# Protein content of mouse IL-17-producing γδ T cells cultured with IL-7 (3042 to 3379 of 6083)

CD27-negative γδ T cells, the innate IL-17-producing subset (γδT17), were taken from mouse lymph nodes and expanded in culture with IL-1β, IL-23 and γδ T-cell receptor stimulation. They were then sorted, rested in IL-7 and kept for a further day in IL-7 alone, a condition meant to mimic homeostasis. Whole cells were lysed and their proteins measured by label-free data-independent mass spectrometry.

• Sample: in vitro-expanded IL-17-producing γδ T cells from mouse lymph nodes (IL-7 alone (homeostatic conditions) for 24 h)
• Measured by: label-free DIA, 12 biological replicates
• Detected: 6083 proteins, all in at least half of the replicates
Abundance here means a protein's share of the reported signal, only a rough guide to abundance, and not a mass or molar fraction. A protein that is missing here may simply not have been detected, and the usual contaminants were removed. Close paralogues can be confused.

Pigk [Q9CXY9]: 38 ppm; Nop10 [Q9CQS2]: 38 ppm; Slc10a7 [Q5PT53]: 38 ppm; Mecp2 [Q9Z2D6]: 38 ppm; Mmut [P16332]: 38 ppm; Sin3b [Q62141]: 38 ppm; Cfdp1 [O88271]: 38 ppm; Snf8 [Q9CZ28]: 38 ppm; Nudt2 [P56380]: 38 ppm; Irf2bpl [Q8K3X4]: 38 ppm; Slain2 [Q8CI08]: 38 ppm; Pmpca [Q9DC61]: 38 ppm; Rnf14 [Q9JI90]: 38 ppm; Dnajc11 [Q5U458]: 38 ppm; Tut1 [Q8R3F9]: 38 ppm; Naa35 [Q6PHQ8]: 38 ppm; Herc4 [Q6PAV2]: 38 ppm; Commd3 [Q63829]: 38 ppm; Rrp8 [Q9DB85]: 38 ppm; Kiaa2013 [Q91X21]: 38 ppm; Mfap1a/Mfap1b [C0HKD8]: 38 ppm; Atp6ap1 [Q9R1Q9]: 38 ppm; Smpd2 [O70572]: 38 ppm; Rfc1 [P35601]: 38 ppm; Ttn [A2ASS6]: 38 ppm; Gatad2b [Q8VHR5]: 38 ppm.
Steep1 [Q8VDP2]: 38 ppm; Isg20l2 [Q3U1G5]: 38 ppm; Exoc1 [Q8R3S6]: 38 ppm; Faf1 [P54731]: 38 ppm; Faah [O08914]: 37 ppm; Hbs1l [Q69ZS7]: 37 ppm; Lrrc40 [Q9CRC8]: 37 ppm; Ppp2r5e [Q61151]: 37 ppm; Tkfc [Q8VC30]: 37 ppm; Hs2st1 [Q8R3H7]: 37 ppm; Coa3 [Q9D2R6]: 37 ppm; Ppp4r2 [Q0VGB7]: 37 ppm; Zc3hc1 [Q80YV2]: 37 ppm; Ntpcr [Q9CQA9]: 37 ppm; Trim21 [Q62191]: 37 ppm; Vps4a [Q8VEJ9]: 37 ppm; Anapc1 [P53995]: 37 ppm; Uck2 [Q99PM9]: 37 ppm; Nip7 [Q9CXK8]: 37 ppm; Vmp1 [Q99KU0]: 37 ppm; Rbm43 [Q99J64]: 37 ppm; Gins1 [Q9CZ15]: 37 ppm; Uhrf2 [Q7TMI3]: 37 ppm; Alg2 [Q9DBE8]: 37 ppm; Psmg4 [P0C7N9]: 37 ppm; Lage3 [Q9CR70]: 37 ppm.
Tdrd9 [Q14BI7]: 37 ppm; Ap1s2 [Q9DB50]: 37 ppm; Coasy [Q9DBL7]: 37 ppm; Map2k4 [P47809]: 37 ppm; Vps72 [Q62481]: 37 ppm; Armc8 [Q9DBR3]: 37 ppm; Bcl2l13 [P59017]: 37 ppm; Dido1 [Q8C9B9]: 37 ppm; Rheb [Q921J2]: 37 ppm; Klc2 [O88448]: 37 ppm; Spart [Q8R1X6]: 37 ppm; Irf2bp1 [Q8R3Y8]: 37 ppm; Hsd17b11 [Q9EQ06]: 37 ppm; Tti2 [Q8BGV4]: 37 ppm; Kri1 [Q8VDQ9]: 37 ppm; Rilpl2 [Q99LE1]: 37 ppm; Parp12 [Q8BZ20]: 37 ppm; Rab22a [P35285]: 37 ppm; Ppp2r5a [Q6PD03]: 37 ppm; Hgsnat [Q3UDW8]: 37 ppm; Rrp9 [Q91WM3]: 37 ppm; Ntan1 [Q64311]: 37 ppm; Arap1 [Q4LDD4]: 37 ppm; Npepl1 [Q6NSR8]: 37 ppm; Erlec1 [Q8VEH8]: 37 ppm; Eef1akmt2 [Q9D853]: 37 ppm.
Ranbp9 [P69566]: 37 ppm; Gss [P51855]: 37 ppm; Usp21 [Q9QZL6]: 37 ppm; Dhrs7 [Q9CXR1]: 37 ppm; Mtmr2 [Q9Z2D1]: 37 ppm; Cluh [Q5SW19]: 37 ppm; Saraf [Q8R3Q0]: 37 ppm; Pwp2 [Q8BU03]: 37 ppm; Arsb [P50429]: 37 ppm; Man1a1 [P45700]: 37 ppm; Asb6 [Q91ZU1]: 36 ppm; Pus7 [Q91VU7]: 36 ppm; Sf3b5 [Q923D4]: 36 ppm; Btd [Q8CIF4]: 36 ppm; Cyp20a1 [Q8BKE6]: 36 ppm; Cers5 [Q9D6K9]: 36 ppm; Emc6 [Q9CQW0]: 36 ppm; Irf4 [Q64287]: 36 ppm; Kyat3 [Q71RI9]: 36 ppm; Gnpat [P98192]: 36 ppm; Tubgcp3 [P58854]: 36 ppm; Hypk [Q9CR41]: 36 ppm; Stat4 [P42228]: 36 ppm; Mrps18a [Q99N85]: 36 ppm; Adi1 [Q99JT9]: 36 ppm; Eloa [Q8CB77]: 36 ppm.
Polr1c [P52432]: 36 ppm; Gns [Q8BFR4]: 36 ppm; Rock2 [P70336]: 36 ppm; Ncoa5 [Q91W39]: 36 ppm; Mrpl3 [Q99N95]: 36 ppm; Ikzf3 [O08900]: 36 ppm; Ttc39b [Q8BYY4]: 36 ppm; Fam3a [Q9D8T0]: 36 ppm; Vac14 [Q80WQ2]: 36 ppm; Pla2g15 [Q8VEB4]: 36 ppm; Otulin [Q3UCV8]: 36 ppm; Cdk13 [Q69ZA1]: 36 ppm; Prrc2a [Q7TSC1]: 36 ppm; Ipo9 [Q91YE6]: 36 ppm; Ppip5k2 [Q6ZQB6]: 36 ppm; Tbcc [Q8VCN9]: 36 ppm; Pdhx [Q8BKZ9]: 36 ppm; Ikbkg [O88522]: 36 ppm; Smg9 [Q9DB90]: 36 ppm; Rbm27 [Q5SFM8]: 36 ppm; Eny2 [Q9JIX0]: 36 ppm; Mrps9 [Q9D7N3]: 36 ppm; Cryz [P47199]: 36 ppm; Ermp1 [Q3UVK0]: 36 ppm; Nol6 [Q8R5K4]: 36 ppm; Fbln1 [Q08879]: 36 ppm.
Pigu [Q8K358]: 36 ppm; Atl2 [Q6PA06]: 36 ppm; Ubfd1 [Q78JW9]: 36 ppm; Hexim1 [Q8R409]: 36 ppm; Nsd3 [Q6P2L6]: 36 ppm; Siae [P70665]: 36 ppm; Dnm3 [Q8BZ98]: 36 ppm; Cul1 [Q9WTX6]: 36 ppm; Pole2 [O54956]: 36 ppm; Polr2h [Q923G2]: 36 ppm; Scrn2 [Q8VCA8]: 36 ppm; Pde3b [Q61409]: 36 ppm; Itgae [Q60677]: 36 ppm; Ovca2 [Q9D7E3]: 36 ppm; Gbp5 [Q8CFB4]: 36 ppm; Blvrb [Q923D2]: 36 ppm; Timm29 [Q8BGX2]: 35 ppm; Actr1b [Q8R5C5]: 35 ppm; Fbxw11 [Q5SRY7]: 35 ppm; Lancl1 [O89112]: 35 ppm; Il3ra [P26952]: 35 ppm; Arfgap3 [Q9D8S3]: 35 ppm; Bpnt2 [Q80V26]: 35 ppm; Srpk1 [O70551]: 35 ppm; Gan [Q8CA72]: 35 ppm; Camk1d [Q8BW96]: 35 ppm.
Aldh7a1 [Q9DBF1]: 35 ppm; Mtmr12 [Q80TA6]: 35 ppm; Mgat2 [Q921V5]: 35 ppm; Ciao1 [Q99KN2]: 35 ppm; Mrpl1 [Q99N96]: 35 ppm; Wdr3 [Q8BHB4]: 35 ppm; Dxo [O70348]: 35 ppm; Dvl2 [Q60838]: 35 ppm; Rhot2 [Q8JZN7]: 35 ppm; Sec22a [Q8BH47]: 35 ppm; Smc5 [Q8CG46]: 35 ppm; Strn4 [P58404]: 35 ppm; Opa1 [P58281]: 35 ppm; Eno3 [P21550]: 35 ppm; Gins4 [Q99LZ3]: 35 ppm; Cstb [Q62426]: 35 ppm; Gba2 [Q69ZF3]: 35 ppm; Urb1 [Q571H0]: 35 ppm; Aldh2 [P47738]: 35 ppm; Mrpl14 [Q9D1I6]: 35 ppm; Eef1akmt1 [Q9CY45]: 35 ppm; Gba1 [P17439]: 35 ppm; Tmem168 [Q91VX9]: 35 ppm; Dgkz [Q80UP3]: 35 ppm; Epb41 [P48193]: 35 ppm; Aph1a [Q8BVF7]: 35 ppm.
Sbf1 [Q6ZPE2]: 35 ppm; Mbp [P04370]: 35 ppm; Bccip [Q9CWI3]: 35 ppm; Taco1 [Q8K0Z7]: 35 ppm; Ppp4r3a [Q6P2K6]: 35 ppm; Aaas [P58742]: 35 ppm; Mtpap [Q9D0D3]: 35 ppm; Trmt5 [Q9D0C4]: 35 ppm; Ggta1 [P23336]: 35 ppm; Gsk3a [Q2NL51]: 35 ppm; Syvn1 [Q9DBY1]: 35 ppm; Echdc1 [Q9D9V3]: 35 ppm; Pfkfb2 [P70265]: 35 ppm; Map3k3 [Q61084]: 35 ppm; Dynlt1 [P51807]: 35 ppm; Nfya [P23708]: 35 ppm; Trim26 [Q99PN3]: 34 ppm; Dusp3 [Q9D7X3]: 34 ppm; Msto1 [Q2YDW2]: 34 ppm; Slc29a1 [Q9JIM1]: 34 ppm; Ugdh [O70475]: 34 ppm; Tmem115 [Q9WUH1]: 34 ppm; Knl1 [Q66JQ7]: 34 ppm; Srpk2 [O54781]: 34 ppm; Nrf1 [Q9WU00]: 34 ppm; Abcf3 [Q8K268]: 34 ppm.
Slc39a7 [Q31125]: 34 ppm; Cdc16 [Q8R349]: 34 ppm; Map7d1 [A2AJI0]: 34 ppm; Trrap [Q80YV3]: 34 ppm; Cxxc1 [Q9CWW7]: 34 ppm; Atxn2 [O70305]: 34 ppm; Arl6 [O88848]: 34 ppm; Gdpgp1 [Q3TLS3]: 34 ppm; Dnaja3 [Q99M87]: 34 ppm; Hgh1 [Q8C3I8]: 34 ppm; Stx11 [Q9D3G5]: 34 ppm; Selenot [P62342]: 34 ppm; Ptp4a2 [O70274]: 34 ppm; Ppcs [Q8VDG5]: 34 ppm; Ralgapa2 [A3KGS3]: 34 ppm; Cep152 [A2AUM9]: 34 ppm; Armc6 [Q8BNU0]: 34 ppm; Mettl14 [Q3UIK4]: 34 ppm; Nln [Q91YP2]: 34 ppm; Phip [Q8VDD9]: 34 ppm; Snx27 [Q3UHD6]: 34 ppm; Ptpn22 [P29352]: 34 ppm; Rwdd4 [Q9CPR1]: 34 ppm; Rbm42 [Q91V81]: 34 ppm; Jpt2 [Q6PGH2]: 34 ppm; Dnttip1 [Q99LB0]: 34 ppm.
Ebna1bp2 [Q9D903]: 34 ppm; Atxn10 [P28658]: 34 ppm; Smad2 [Q62432]: 34 ppm; Yipf4 [Q8C407]: 34 ppm; Znf148 [Q61624]: 34 ppm; Ccdc93 [Q7TQK5]: 34 ppm; Idnk [Q8R0J8]: 34 ppm; Bod1l [E9Q6J5]: 34 ppm; Rapgef2 [Q8CHG7]: 34 ppm; Mindy3 [Q9CV28]: 34 ppm; Rrp1 [P56183]: 34 ppm; Mgat5 [Q8R4G6]: 34 ppm; Ilvbl [Q8BU33]: 34 ppm; Dennd4c [A6H8H2]: 34 ppm; Osbpl2 [Q8BX94]: 34 ppm; Mtm1 [Q9Z2C5]: 34 ppm; Dnajb12 [Q9QYI4]: 34 ppm; Acy1 [Q99JW2]: 34 ppm; Psme3ip1 [Q91WE2]: 34 ppm; Prorsd1 [Q9D820]: 34 ppm; Il2rb [P16297]: 33 ppm; Med25 [Q8VCB2]: 33 ppm; Ubxn4 [Q8VCH8]: 33 ppm; Traf1 [P39428]: 33 ppm; Stn1 [Q8K2X3]: 33 ppm; Mgat1 [P27808]: 33 ppm.
Trim25 [Q61510]: 33 ppm; Bud13 [Q8R149]: 33 ppm; Plekhb2 [Q9QZC7]: 33 ppm; Mtfr1l [Q9CWE0]: 33 ppm; Nsa2 [Q9CR47]: 33 ppm; IntS13 [Q8QZV7]: 33 ppm; Cwc27 [Q3TKY6]: 33 ppm; Mcm3ap [Q9WUU9]: 33 ppm; Slu7 [Q8BHJ9]: 33 ppm; Retreg3 [Q9CQV4]: 33 ppm; Sfxn2 [Q925N2]: 33 ppm; Lactb [Q9EP89]: 33 ppm; Racgap1 [Q9WVM1]: 33 ppm; Rmc1 [Q8VC42]: 33 ppm; Yif1b [Q9CX30]: 33 ppm; Acsl3 [Q9CZW4]: 33 ppm; Appl1 [Q8K3H0]: 33 ppm; Hycc1 [Q6P9N1]: 33 ppm; Prkag1 [O54950]: 33 ppm; Nudt4 [Q8R2U6]: 33 ppm; Crk [Q64010]: 33 ppm; Wdr70 [Q3TWF6]: 33 ppm; Nlrc5 [C3VPR6]: 33 ppm; Derpc [P0CG14]: 33 ppm; Ankzf1 [Q80UU1]: 33 ppm; Cmpk2 [Q3U5Q7]: 33 ppm.
Derl2 [Q8BNI4]: 33 ppm; Emg1 [O35130]: 33 ppm; Ifi203 [O35368]: 33 ppm; Trappc2l [Q9JME7]: 33 ppm; Mrpl46 [Q9EQI8]: 33 ppm; Parp4 [E9PYK3]: 33 ppm; Ciao2b [Q9D187]: 33 ppm; Atm [Q62388]: 33 ppm; Nvl [Q9DBY8]: 33 ppm; Snx17 [Q8BVL3]: 33 ppm; Ei24 [Q61070]: 33 ppm; Ptcd3 [Q14C51]: 33 ppm; Mvk [Q9R008]: 33 ppm; Mrpl47 [Q8K2Y7]: 33 ppm; Dennd1c [Q8CFK6]: 33 ppm; Stk39 [Q9Z1W9]: 33 ppm; Tab1 [Q8CF89]: 33 ppm; Txndc9 [Q9CQ79]: 33 ppm; Septin8 [Q8CHH9]: 33 ppm; Mrpl28 [Q9D1B9]: 33 ppm; Rb1 [P13405]: 33 ppm; Ehbp1l1 [Q99MS7]: 33 ppm; Rassf5 [Q5EBH1]: 33 ppm; Grwd1 [Q810D6]: 33 ppm; Ndrg3 [Q9QYF9]: 33 ppm; Rap2a [Q80ZJ1]: 33 ppm.
Grsf1 [Q8C5Q4]: 33 ppm; Washc5 [Q8C2E7]: 33 ppm; Endog [O08600]: 32 ppm; Abcc1 [O35379]: 32 ppm; Dhx8 [A2A4P0]: 32 ppm; Inpp1 [P49442]: 32 ppm; Scfd2 [Q8BTY8]: 32 ppm; Clasp1 [Q80TV8]: 32 ppm; Dguok [Q9QX60]: 32 ppm; Tbc1d10a [P58802]: 32 ppm; Ppa2 [Q91VM9]: 32 ppm; Mkrn2 [Q9ERV1]: 32 ppm; Lrpap1 [P55302]: 32 ppm; Nup107 [Q8BH74]: 32 ppm; Anapc2 [Q8BZQ7]: 32 ppm; Setx [A2AKX3]: 32 ppm; Aftph [Q80WT5]: 32 ppm; Fah [P35505]: 32 ppm; Gk [Q64516]: 32 ppm; Glipr1 [Q9CWG1]: 32 ppm; Pdcl [Q9DBX2]: 32 ppm; Hdgfl2 [Q3UMU9]: 32 ppm; Mrpl30 [Q9D7N6]: 32 ppm; Agpat3 [Q9D517]: 32 ppm; Snap47 [Q8R570]: 32 ppm; Tmem11 [Q8BK08]: 32 ppm.